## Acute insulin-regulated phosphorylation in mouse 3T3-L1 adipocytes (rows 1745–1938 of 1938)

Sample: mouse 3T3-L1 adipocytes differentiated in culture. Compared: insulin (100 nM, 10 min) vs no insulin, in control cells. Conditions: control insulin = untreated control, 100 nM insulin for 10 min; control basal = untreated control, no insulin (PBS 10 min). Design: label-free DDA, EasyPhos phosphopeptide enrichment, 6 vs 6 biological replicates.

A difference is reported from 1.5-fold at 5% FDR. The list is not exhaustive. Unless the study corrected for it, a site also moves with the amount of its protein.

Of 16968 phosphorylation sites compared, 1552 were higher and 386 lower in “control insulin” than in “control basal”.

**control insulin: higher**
StAR-related lipid transfer protein 13 (Stard13 S572) [Q923Q2]: 1.9x, 6/6 agree; M-phase phosphoprotein 8 (Mphosph8 S379) [Q3TYA6]: 1.9x, 6/6 agree; Nuclear mitotic apparatus protein 1 (Numa1 Y1858) [E9Q7G0]: 1.9x, 3/3 agree; Telomere-associated protein RIF1 (Rif1 S1565) [Q6PR54]: 1.9x, 6/6 agree; SAM and SH3 domain-containing protein 1 (Sash1 S1014) [P59808]: 1.9x, 6/6 agree; Heterogeneous nuclear ribonucleoprotein A/B (Hnrnpab S260) [Q99020]: 1.9x, 6/6 agree; Rho guanine nucleotide exchange factor 2 (Arhgef2 S955) [Q60875]: 1.9x, 6/6 agree; Polyadenylate-binding protein 2 (Pabpn1 S19) [Q8CCS6]: 1.9x, 6/6 agree; Eukaryotic translation initiation factor 4 gamma 1 (Eif4g1 S352) [Q6NZJ6]: 1.9x, 6/6 agree.
Microtubule-associated serine/threonine-protein kinase 4 (Mast4 S2517) [Q811L6]: 1.9x, 6/6 agree; Transcriptional repressor NF-X1 (Nfx1 S81) [B1AY10]: 1.9x, 6/6 agree; Zinc finger protein 687 (Znf687 S351) [Q9D2D7]: 1.9x, 6/6 agree; Lysine-specific demethylase PHF2 (Phf2 S848) [Q9WTU0]: 1.9x, 6/6 agree; Vesicle-associated membrane protein-associated protein B (Vapb S159) [Q9QY76]: 1.9x, 5/5 agree; AHNAK nucleoprotein (Ahnak S3253) [E9Q616]: 1.9x, 6/6 agree; Golgin B1 (Golgb1 S664) [E9PVZ8]: 1.9x, 6/6 agree; G1/S-specific cyclin-E1 (Ccne1 T393) [Q61457]: 1.9x, 6/6 agree; Rho GTPase-activating protein 7 (Dlc1 S86) [Q9R0Z9]: 1.9x, 6/6 agree.
FMR1-interacting protein NUFIP2 (Nufip2 S626) [Q5F2E7]: 1.9x, 6/6 agree; Amyloid beta precursor protein binding family B member 2 (Apbb2 S123) [Q9DBR4]: 1.9x, 6/6 agree; Zinc finger protein 423 (Znf423 S1062) [Q80TS5]: 1.9x, 5/5 agree; Reticulon-4 (Rtn4 S109) [Q99P72]: 1.9x, 6/6 agree; Nuclear factor 1 A-type (Nfia S356) [Q02780]: 1.9x, 5/5 agree; CCR4-NOT transcription complex subunit 4 (Cnot4 S432) [Q8BT14]: 1.9x, 6/6 agree; Insulin receptor substrate 1 (Irs1 S3) [P35569]: 1.9x, 6/6 agree; Mitogen-activated protein kinase kinase kinase kinase 4 (Map4k4 S646) [P97820]: 1.9x, 6/6 agree; Calpastatin (Cast S120) [P51125]: 1.9x, 6/6 agree.
SAM and SH3 domain-containing protein 1 (Sash1 S400) [P59808]: 1.9x, 6/6 agree; Beta-2-syntrophin (Sntb2 S373) [Q61235]: 1.9x, 5/5 agree; Lysine-specific demethylase PHF2 (Phf2 S701) [Q9WTU0]: 1.9x, 6/6 agree; Mitogen-activated protein kinase kinase kinase 2 (Map3k2 S153) [Q61083]: 1.8x, 6/6 agree; Zinc finger RNA-binding protein (Zfr S1054) [O88532]: 1.8x, 6/6 agree; 182 kDa tankyrase-1-binding protein (Tnks1bp1 S568) [P58871]: 1.8x, 6/6 agree; Chromosome alignment-maintaining phosphoprotein 1 (Champ1 S309) [Q8K327]: 1.8x, 6/6 agree; Proline-rich protein 5 (Prr5 S372) [Q812A5]: 1.8x, 6/6 agree; MAP kinase-interacting serine/threonine-protein kinase 2 (Mknk2 S446) [Q8CDB0]: 1.8x, 6/6 agree.
Up-regulator of cell proliferation (Urgcp S829) [Q5NCI0]: 1.8x, 5/5 agree; Cordon-bleu protein-like 1 (Cobll1 S1092) [Q3UMF0]: 1.8x, 6/6 agree; Anaphase-promoting complex subunit 1 (Anapc1 S688) [P53995]: 1.8x, 6/6 agree; Calpastatin (Cast S324) [P51125]: 1.8x, 6/6 agree; Transmembrane protein 134 (Tmem134 S70) [Q8R0J4]: 1.8x, 6/6 agree; Rho family-interacting cell polarization regulator 1 (Ripor1 S347) [Q68FE6]: 1.8x, 6/6 agree; Striatin-interacting proteins 2 (Strip2 S798) [Q8C9H6]: 1.8x, 5/5 agree; Microtubule-associated serine/threonine-protein kinase 3 (Mast3 S168) [Q3U214]: 1.8x, 6/6 agree; Transcription factor EB (Tfeb S108) [Q9R210]: 1.8x, 6/6 agree.
C-Maf-inducing protein (Cmip S377) [Q9D486]: 1.8x, 6/6 agree; Zinc finger protein 40 (Hivep1 S1030) [Q03172]: 1.8x, 6/6 agree; Retrotransposon-derived protein PEG10 (Peg10 S307) [Q7TN75]: 1.8x, 6/6 agree; Dedicator of cytokinesis protein 7 (Dock7 S180) [Q8R1A4]: 1.8x, 6/6 agree; mRNA-decapping enzyme 1A (Dcp1a S335) [Q91YD3]: 1.8x, 6/6 agree; DENN domain containing 4A (Dennd4a S1225) [E9Q8V6]: 1.8x, 6/6 agree; Paxillin (Pxn S258) [Q8VI36]: 1.8x, 6/6 agree; F-actin-uncapping protein LRRC16A (Carmil1 S1103) [Q6EDY6]: 1.8x, 5/5 agree; Protein phosphatase 1 regulatory subunit 35 (Ppp1r35 S85) [Q9D8C8]: 1.8x, 6/6 agree.
NGFI-A-binding protein 2 (Nab2 S162) [Q61127]: 1.8x, 6/6 agree; Sorbin and SH3 domain-containing protein 1 (Sorbs1 S62) [Q62417]: 1.8x, 6/6 agree; Ras GTPase-activating protein 3 (Rasa3 S809) [Q60790]: 1.8x, 6/6 agree; SH3 domain-binding protein 2 (Sh3bp2 S414) [Q06649]: 1.8x, 6/6 agree; Serine/threonine-protein kinase WNK1 (Wnk1 S165) [P83741]: 1.8x, 6/6 agree; Cleavage and polyadenylation specificity factor subunit 7 (Cpsf7 S211) [Q8BTV2]: 1.8x, 4/4 agree; Cleavage and polyadenylation specificity factor subunit 7 (Cpsf7 S212) [Q8BTV2]: 1.8x, 4/4 agree; DnaJ homolog subfamily A member 2 (Dnaja2 S394) [Q9QYJ0]: 1.8x, 6/6 agree; PHD finger protein 3 (Phf3 S660) [B2RQG2]: 1.8x, 6/6 agree.
C-Jun-amino-terminal kinase-interacting protein 4 (Spag9 S730) [Q58A65]: 1.8x, 6/6 agree; Phospholipid phosphatase 3 (Plpp3 S298) [Q99JY8]: 1.8x, 5/5 agree; Phosphofurin acidic cluster sorting protein 2 (Pacs2 S319) [Q3V3Q7]: 1.8x, 6/6 agree; NGFI-A-binding protein 2 (Nab2 S159) [Q61127]: 1.8x, 6/6 agree; Nonsense-mediated mRNA decay factor SMG7 (Smg7 S732) [Q5RJH6]: 1.8x, 6/6 agree; Regulation of nuclear pre-mRNA domain-containing protein 2 (Rprd2 S987) [Q6NXI6]: 1.8x, 4/4 agree; Transcriptional coactivator YAP1 (Yap1 S274) [P46938]: 1.8x, 6/6 agree; Serine/threonine-protein phosphatase 1 regulatory subunit 10 (Ppp1r10 S313) [Q80W00]: 1.8x, 6/6 agree; Signal-induced proliferation-associated 1-like protein 2 (Sipa1l2 S149) [Q80TE4]: 1.8x, 6/6 agree.
Ubiquitin carboxyl-terminal hydrolase 15 (Usp15 S229) [Q8R5H1]: 1.8x, 6/6 agree; Insulin receptor substrate 2 (Irs2 S590) [P81122]: 1.8x, 5/5 agree; BAR/IMD domain-containing adapter protein 2 (Baiap2 S326) [Q8BKX1]: 1.8x, 6/6 agree; E3 ubiquitin-protein ligase Mdm2 (Mdm2 S185) [P23804]: 1.8x, 6/6 agree; Rho GTPase-activating protein 39 (Arhgap39 T252) [P59281]: 1.8x, 5/5 agree; Nuclear factor 1 B-type (Nfib S333) [P97863]: 1.8x, 6/6 agree; Band 4.1-like protein 2 (Epb41l2 Y606) [O70318]: 1.8x, 5/5 agree; Sister chromatid cohesion protein PDS5 homolog B (Pds5b S1176) [Q4VA53]: 1.8x, 6/6 agree; Protein PRRC2A (Prrc2a S1217) [Q7TSC1]: 1.8x, 6/6 agree.
Serine/arginine repetitive matrix protein 2 (Srrm2 S2335) [Q8BTI8]: 1.8x, 6/6 agree; Rho guanine nucleotide exchange factor 12 (Arhgef12 S1185) [Q8R4H2]: 1.8x, 5/5 agree; Sorbin and SH3 domain-containing protein 1 (Sorbs1 S261) [Q62417]: 1.8x, 6/6 agree; Protein ELYS (Ahctf1 S1381) [Q8CJF7]: 1.8x, 6/6 agree; BRCA2-interacting transcriptional repressor EMSY (Emsy T171 and/or S173) [Q8BMB0]: 1.7x, 6/6 agree; Mesoderm induction early response protein 1 (Mier1 S482) [Q5UAK0]: 1.7x, 6/6 agree; Bifunctional 3'-5' exonuclease/ATP-dependent helicase WRN (Wrn S1044) [O09053]: 1.7x, 5/5 agree; Nucleoprotein TPR (Tpr T724) [F6ZDS4]: 1.7x, 5/5 agree; PDZ domain-containing protein 8 (Pdzd8 S515) [B9EJ80]: 1.7x, 6/6 agree.
Serine/threonine-protein kinase A-Raf (Araf S255) [P04627]: 1.7x, 6/6 agree; Serine/threonine-protein kinase MRCK alpha (Cdc42bpa S1706) [Q3UU96]: 1.7x, 6/6 agree; AHNAK nucleoprotein (Ahnak S3140) [E9Q616]: 1.7x, 6/6 agree; Nuclear envelope pore membrane protein POM 121 (Pom121 S159) [Q8K3Z9]: 1.7x, 5/6 agree; Protein Niban 2 (Niban2 S699) [Q8R1F1]: 1.7x, 6/6 agree; Coiled-coil domain-containing protein 6 (Ccdc6 S237) [D3YZP9]: 1.7x, 6/6 agree; Ataxin-2-like protein (Atxn2l S109) [Q7TQH0]: 1.7x, 6/6 agree; Gamma-adducin (Add3 S402) [Q9QYB5]: 1.7x, 5/5 agree; Cleavage and polyadenylation specificity factor subunit 7 (Cpsf7 S205) [Q8BTV2]: 1.7x, 6/6 agree.
Protein ARK2N (Ark2n S66) [Q8BH50]: 1.7x, 6/6 agree; Sorbin and SH3 domain-containing protein 1 (Sorbs1 S441) [Q62417]: 1.7x, 6/6 agree; Autophagy-related protein 2 homolog B (Atg2b S496) [Q80XK6]: 1.7x, 6/6 agree; Cell division cycle protein 23 homolog (Cdc23 S576) [Q8BGZ4]: 1.7x, 6/6 agree; B-cell CLL/lymphoma 9 protein (Bcl9 S916) [Q9D219]: 1.7x, 6/6 agree; SH3 domain-containing kinase-binding protein 1 (Sh3kbp1 S274) [Q8R550]: 1.7x, 6/6 agree; Host cell factor 1 (Hcfc1 S1516) [Q61191]: 1.7x, 6/6 agree; Rho guanine nucleotide exchange factor 12 (Arhgef12 S1327) [Q8R4H2]: 1.7x, 5/5 agree; SH3 and PX domain-containing protein 2A (Sh3pxd2a S1029) [O89032]: 1.7x, 6/6 agree.
Protein Smaug homolog 1 (Samd4a S573) [Q8CBY1]: 1.7x, 6/6 agree; Cdc42 effector protein 3 (Cdc42ep3 S75) [Q9CQC5]: 1.7x, 6/6 agree; SNARE-associated protein Snapin (Snapin S133) [Q9Z266]: 1.7x, 6/6 agree; B-cell CLL/lymphoma 9-like protein (Bcl9l S118) [Q67FY2]: 1.7x, 6/6 agree; mRNA-decapping enzyme 1A (Dcp1a S339) [Q91YD3]: 1.7x, 6/6 agree; FERM, ARHGEF and pleckstrin domain-containing protein 2 (Farp2 S1058) [Q91VS8]: 1.7x, 6/6 agree; Cleavage and polyadenylation specificity factor subunit 7 (Cpsf7 S197) [Q8BTV2]: 1.7x, 6/6 agree; Zyxin (Zyx S336) [Q62523]: 1.7x, 6/6 agree; Zinc finger protein 318 (Znf318 S246) [Q99PP2]: 1.7x, 6/6 agree.
Cordon-bleu protein-like 1 (Cobll1 S1028) [Q3UMF0]: 1.7x, 6/6 agree; Protein FAM13A (Fam13a S282) [Q8BGI4]: 1.7x, 6/6 agree; Syntaxin-12 (Stx12 S142) [Q9ER00]: 1.7x, 6/6 agree; Zinc finger protein 148 (Znf148 S412) [Q61624]: 1.7x, 5/5 agree; Heparan-alpha-glucosaminide N-acetyltransferase (Hgsnat S238) [Q3UDW8]: 1.7x, 6/6 agree; ARF GTPase-activating protein GIT1 (Git1 S601 and/or S605) [Q68FF6]: 1.7x, 6/6 agree; Retrotransposon-derived protein PEG10 (Peg10 S30) [Q7TN75]: 1.7x, 6/6 agree; Opioid growth factor receptor (Ogfr S403) [Q99PG2]: 1.7x, 6/6 agree; Tubulin-specific chaperone cofactor E-like protein (Tbcel S41) [Q8C5W3]: 1.7x, 6/6 agree.
AHNAK nucleoprotein (Ahnak T423) [E9Q616]: 1.7x, 6/6 agree; Calmodulin-regulated spectrin-associated protein 1 (Camsap1 S1133) [A2AHC3]: 1.7x, 6/6 agree; Protein PRRC2A (Prrc2a S764) [Q7TSC1]: 1.6x, 6/6 agree; Rho guanine nucleotide exchange factor 17 (Arhgef17 S486) [Q80U35]: 1.6x, 6/6 agree; Kinesin-like protein KIF3B (Kif3b S681) [Q61771]: 1.6x, 6/6 agree; Proton-coupled amino acid transporter 2 (Slc36a2 S9) [Q8BHK3]: 1.6x, 6/6 agree; Enhancer of mRNA-decapping protein 3 (Edc3 S131) [Q8K2D3]: 1.6x, 6/6 agree; Serine/threonine-protein kinase MARK2 (Mark2 S616) [Q05512]: 1.6x, 6/6 agree; Apoptotic chromatin condensation inducer in the nucleus (Acin1 S208) [Q9JIX8]: 1.6x, 6/6 agree.
Replication factor C subunit 1 (Rfc1 S155) [P35601]: 1.6x, 6/6 agree; F-BAR and double SH3 domains protein 2 (Fchsd2 S644) [Q3USJ8]: 1.6x, 6/6 agree; PHD finger protein 20-like protein 1 (Phf20l1 S368) [Q8CCJ9]: 1.6x, 6/6 agree; Serine/threonine-protein kinase ULK1 (Ulk1 T754) [O70405]: 1.6x, 6/6 agree; Nuclear receptor corepressor 2 (Ncor2 S1749) [Q9WU42]: 1.6x, 6/6 agree; Protein ELYS (Ahctf1 S1507) [Q8CJF7]: 1.6x, 6/6 agree; Ran-binding protein 3 (Ranbp3 S148) [Q9CT10]: 1.6x, 6/6 agree; Ribosomal protein S6 kinase beta-2 (Rps6kb2 T420) [Q9Z1M4]: 1.6x, 6/6 agree; Serine/threonine-protein kinase LATS1 (Lats1 S463) [Q8BYR2]: 1.6x, 6/6 agree.
Myocardin-related transcription factor A (Mrtfa T488) [Q8K4J6]: 1.6x, 6/6 agree; Nuclear receptor corepressor 2 (Ncor2 S1746) [Q9WU42]: 1.6x, 6/6 agree; Heterogeneous nuclear ribonucleoprotein F (Hnrnpf S104) [Q9Z2X1]: 1.6x, 6/6 agree; Myocardin-related transcription factor A (Mrtfa S492) [Q8K4J6]: 1.6x, 6/6 agree; Protein Niban 2 (Niban2 S695) [Q8R1F1]: 1.6x, 6/6 agree; Nuclear factor 1 X-type (Nfix S341) [P70257]: 1.6x, 6/6 agree; Coiled-coil domain-containing protein 186 (Ccdc186 S745) [Q8C9S4]: 1.6x, 6/6 agree; Ataxin-2-like protein (Atxn2l S687) [Q7TQH0]: 1.6x, 6/6 agree; RNA-binding protein 14 (Rbm14 S618) [Q8C2Q3]: 1.6x, 6/6 agree.
Ubiquitin-like modifier-activating enzyme 1 (Uba1 S13) [Q02053]: 1.6x, 6/6 agree; Heterogeneous nuclear ribonucleoprotein K (Hnrnpk S379) [P61979]: 1.6x, 6/6 agree; Rho guanine nucleotide exchange factor 2 (Arhgef2 S959) [Q60875]: 1.6x, 6/6 agree; Protein capicua homolog (Cic S1403) [Q924A2]: 1.6x, 6/6 agree; Stress-induced-phosphoprotein 1 (Stip1 S16) [Q60864]: 1.6x, 6/6 agree; Serine/arginine-rich splicing factor 6 (Srsf6 S299) [Q3TWW8]: 1.6x, 6/6 agree; Ankycorbin (Rai14 S914) [Q9EP71]: 1.6x, 6/6 agree; Probable E3 ubiquitin-protein ligase IRF2BPL (Irf2bpl S641) [Q8K3X4]: 1.6x, 6/6 agree; LIM and calponin homology domains-containing protein 1 (Limch1 S757) [Q3UH68]: 1.6x, 6/6 agree.
Death-inducer obliterator 1 (Dido1 S1840) [Q8C9B9]: 1.6x, 6/6 agree; Endosome-associated-trafficking regulator 1 (Entr1 S241 and/or S245) [A2AIW0]: 1.6x, 6/6 agree; PEST proteolytic signal-containing nuclear protein (Pcnp T139) [Q6P8I4]: 1.6x, 6/6 agree; Epidermal growth factor receptor substrate 15-like 1 (Eps15l1 S229) [Q60902]: 1.6x, 6/6 agree; Nuclear factor related to kappa-B-binding protein (Nfrkb S884) [Q6PIJ4]: 1.5x, 6/6 agree; F-BAR and double SH3 domains protein 2 (Fchsd2 S646) [Q3USJ8]: 1.5x, 6/6 agree; Zinc finger protein with KRAB and SCAN domains 3 (Zkscan3 S223) [Q91VW9]: 1.5x, 6/6 agree; CD2-associated protein (Cd2ap S458) [Q9JLQ0]: 1.5x, 6/6 agree; Pleckstrin homology-like domain family B member 2 (Phldb2 T400) [Q8K1N2]: 1.5x, 6/6 agree.
OTU domain-containing protein 4 (Otud4 S1000) [B2RRE7]: 1.5x, 6/6 agree; Negative elongation factor A (Nelfa S233) [Q8BG30]: 1.5x, 6/6 agree; ADP-ribosylation factor GTPase-activating protein 3 (Arfgap3 S331) [Q9D8S3]: 1.5x, 6/6 agree; Eukaryotic translation initiation factor 4E-binding protein 1 (Eif4ebp1 T45) [Q60876]: 1.5x, 6/6 agree; C-Jun-amino-terminal kinase-interacting protein 4 (Spag9 T217) [Q58A65]: 1.5x, 6/6 agree; Ras association (RalGDS/AF-6) and pleckstrin homology domains 1 (Raph1 S899) [F2Z3U3]: 1.5x, 6/6 agree; Solute carrier family 12 member 7 (Slc12a7 S50) [Q9WVL3]: 1.5x, 6/6 agree; Protein PRRC2C (Prrc2c S1894) [Q3TLH4]: 1.5x, 6/6 agree; Nuclear receptor corepressor 2 (Ncor2 S1816 and/or S1819) [Q9WU42]: 1.5x, 6/6 agree.
Cordon-bleu protein-like 1 (Cobll1 S897) [Q3UMF0]: 1.5x, 5/5 agree; P2R1A-PPP2R2A-interacting phosphatase regulator 1 (Pabir1 S273) [Q9DB52]: 1.5x, 6/6 agree; B-cell CLL/lymphoma 9-like protein (Bcl9l S121) [Q67FY2]: 1.5x, 6/6 agree; Pre-mRNA-splicing factor CWC22 homolog (Cwc22 S829) [Q8C5N3]: 1.5x, 6/6 agree; Tyrosine-protein phosphatase non-receptor type 12 (Ptpn12 S748) [P35831]: 1.5x, 6/6 agree; Ankyrin repeat domain-containing protein 17 (Ankrd17 S2041) [Q99NH0]: 1.5x, 6/6 agree; Phosphatidate phosphatase LPIN1 (Lpin1 Y102) [Q91ZP3]: 1.5x, 5/5 agree; Kinase (Itpkb S247) [B2RXC2]: 1.5x, 6/6 agree; Serine/threonine-protein phosphatase 6 regulatory ankyrin repeat subunit B (Ankrd44 S983) [B2RXR6]: 1.5x, 6/6 agree.
Nucleoporin NUP188 (Nup188 S1719) [Q6ZQH8]: 1.5x, 6/6 agree; Actin filament-associated protein 1 (Afap1 S549) [Q80YS6]: 1.5x, 6/6 agree; Cytoplasmic dynein 1 intermediate chain 2 (Dync1i2 T154) [O88487]: 1.5x, 6/6 agree; Chaperone Ric-8A (Ric8a S501) [Q3TIR3]: 1.5x, 6/6 agree; [F-actin]-monooxygenase MICAL3 (Mical3 S1187) [Q8CJ19]: 1.5x, 6/6 agree.